Title: gltR-II (DNA-binding response regulator) in Pseudomonas putida

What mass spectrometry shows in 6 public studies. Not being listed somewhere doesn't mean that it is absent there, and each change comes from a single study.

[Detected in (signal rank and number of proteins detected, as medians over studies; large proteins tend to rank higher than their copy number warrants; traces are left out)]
• cultured cells  #920 of 2100 (6 studies, 670 to 1400)

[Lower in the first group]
• CRISPRi PP_0368+PP_0812+PP_0813+PP_0815 vs control strain [Pseudomonas putida KT2440 CRISPRi strains engineered for isoprenol production]: 1.7x (n=3)
• CRISPRi PP_0751+PP_4191 vs control strain [Pseudomonas putida KT2440 CRISPRi strains engineered for isoprenol production]: 2.2x (n=3)
• CRISPRi PP_0751+PP_4192 vs control strain [Pseudomonas putida KT2440 CRISPRi strains engineered for isoprenol production]: 3.2x (n=3)
• CRISPRi PP_0813+PP_0814+PP_0815 vs control strain [Pseudomonas putida KT2440 CRISPRi strains engineered for isoprenol production]: 2x (n=3)
• CRISPRi PP_0814+PP_0815+PP_1506 vs control strain [Pseudomonas putida KT2440 CRISPRi strains engineered for isoprenol production]: 4.4x (n=3)
• acetate vs glucose as sole carbon source [rhamnolipid-producing Pseudomonas putida JAG1 (KT2440 derivative) cells grown in M9 mineral medium]: 97x (n=5)